Title: Hex3Cer 18:1;O2/22:0

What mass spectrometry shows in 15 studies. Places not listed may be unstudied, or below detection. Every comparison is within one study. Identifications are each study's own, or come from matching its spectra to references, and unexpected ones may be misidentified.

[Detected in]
• blood plasma (Homo sapiens) [5 studies]
• blood plasma (Mus musculus) [4 studies]
• subcutaneous adipose tissue (Homo sapiens) [1 study]
• visceral adipose tissue (Homo sapiens) [1 study]
• melanoma xenograft tumor (Homo sapiens with Mus musculus) [1 study]
• bone (Homo sapiens) [1 study]
• feces (Homo sapiens) [1 study]
• MIA PaCa-2 cells (Homo sapiens) [1 study]
• blood (Homo sapiens) [1 study]
• HT-1080 cells (Homo sapiens) [1 study]
• heart (Mus musculus) [1 study]
• heart ventricle (Mus musculus) [1 study]

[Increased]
• long-chain triglyceride ketogenic diet vs control diet [plasma of mice bearing WM3000 human melanoma xenografts]: 1.7x (n=12)
• LCT-MCT ketogenic diet vs control diet [plasma of mice bearing WM47 human melanoma xenografts]: 1.6x (n=7)
• alkylglycerol diet vs standard chow, in dilated cardiomyopathy [blood plasma of 26-week-old male mice]: 1.6x (n=8)
• alkylglycerol diet vs standard chow, in dilated cardiomyopathy [ventricles of 26-week-old female mice]: 3.4x (n=7)